# DNAJC8 – J domain-containing protein, Felis catus [A0ABI7ZSV9]

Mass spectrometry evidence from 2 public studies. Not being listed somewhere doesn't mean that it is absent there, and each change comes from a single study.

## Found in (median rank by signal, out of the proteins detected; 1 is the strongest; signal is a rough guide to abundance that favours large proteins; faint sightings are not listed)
• renal cortex — no. 1700 of 2600 (1 study)
• renal medulla — no. 1700 of 2400 (1 study)
• oocytes — no. 2000 of 3200 (1 study)